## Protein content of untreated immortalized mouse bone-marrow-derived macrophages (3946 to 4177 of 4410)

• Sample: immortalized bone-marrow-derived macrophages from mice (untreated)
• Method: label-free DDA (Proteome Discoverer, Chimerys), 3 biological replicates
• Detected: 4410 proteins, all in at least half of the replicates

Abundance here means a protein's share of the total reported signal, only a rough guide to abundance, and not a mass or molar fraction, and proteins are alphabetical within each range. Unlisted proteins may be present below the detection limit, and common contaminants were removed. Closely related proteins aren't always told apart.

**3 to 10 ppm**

• Abcb6
• Acsf3
• Adat2
• Aida
• Akap1
• Alg2
• Alkbh8
• Ankrd28
• Apobec1
• Arhgap6
• Arrdc1
• Atm
• Atp9b
• Bri3bp
• Ccnb1
• Cdk12
• Cfap20
• Cfap298
• Cnot4
• Cox19
• Crtc2
• Custos
• Dctd
• Ddx50
• Derpc
• Dicer1
• Dpm1
• Eef2k
• Emilin1
• Eml3
• Endog
• Entpd5
• Etv6
• Exoc6b
• Fam111a
• Fam234a
• Fbxw11
• Fpgs
• Gemin2
• Gnpda2
• Hook2
• Hscb
• Ifi203
• Igsf6
• Impact
• Ints14
• Jun
• Knstrn
• Llgl1
• Lnpk
• Malsu1
• Mlf2
• Mrpl23
• Mrps28
• Mrps33
• Myo7a
• Ndufb4
• Ndufb5
• Ndufc2
• Nkiras2
• Nudt16
• Pex10
• Pik3r5
• Pip4k2b
• Pip4p1
• Plekhf2
• Plk1
• Pmm1
• Pnisr
• Polb
• Polr3e
• Prkci
• Prxl2a
• Pten
• Ptpmt1
• Q5EBG8 – Uncharacterized protein C1orf50 homolog
• Q8C3W1 – Uncharacterized protein C1orf198 homolog
• Rap2c
• Rbm42
• Rpe
• Rpp38
• Rpusd2
• Sfxn3
• Sh2b2
• Slc38a1
• Smad1
• Smyd2
• Spg11
• Spn
• Srfbp1
• Srp19
• Ss18
• Ssh2
• Stim1
• Stx5
• Tapbp
• Tbc1d2b
• Tet2
• Tor1aip1
• Trim21
• Triobp
• Ttc5
• Ttl
• Tulp3
• Ubp1
• Uxt
• Vrk3
• Wdr13
• Wdr37
• Zdhhc13
• Zfyve16
• Zmat3
• Znhit6

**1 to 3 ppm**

• Aamdc
• Abhd12
• Acd
• Acss2
• Adam10
• Adam9
• Afdn
• Afg2b
• Ak6
• Arb2a
• Arnt
• Atf7
• Atg2a
• Atrip
• Bcl2l11
• Birc5
• Bphl
• Cadm1
• Cd86
• Cdk19
• Cmip
• Cnot8
• Cpd
• Dennd1a
• Diablo
• Dsn1
• Dus2
• Eci2
• Ercc4
• Etnk1
• Ezh2
• Fcsk
• Fgd4
• Fnbp1l
• Frmd4b
• Gigyf1
• Gle1
• Gm2a
• Gtf3c5
• Hm13
• Hps1
• Ica1
• Inip
• Ipo8
• Irf9
• Irgq
• Isca2
• Isg20
• Isg20l2
• Itm2b
• Kank2
• Kbtbd4
• Kif1c
• Lgalsl
• Lrrc41
• Lum
• Mfsd10
• Mgat2
• Mtmr12
• Naa16
• Nck2
• Nde1
• Ndufaf5
• Nfrkb
• Nipsnap3b
• Orc4
• Oxsm
• P2rx7
• Paat
• Parg
• Pelo
• Pgrmc1
• Phykpl
• Pik3r6
• Pinx1
• Pitpnm1
• Plcg1
• Polr3f
• Ppp2r2d
• Preb
• Rab12
• Rabac1
• Ralbp1
• Rbm12b2
• Rgs3
• Ric1
• Ripk2
• Rps6kc1
• Rsrc2
• Sacm1l
• Sbno1
• Scoc
• Sec63
• Shoc2
• Sike1
• Slc23a2
• Slc25a20
• Smarcal1
• Sowahc
• Taf10
• Tbc1d25
• Tent4b
• Tjap1
• Tmem87a
• Tnpo2
• Tnrc6a
• Top3b
• Tor1b
• Tor2a
• Tprkb
• Trmt44
• Tyw5
• Ubap1
• Ube2b
• Upf2
• Uros
• Xaf1
• Yme1l1
• Zmym2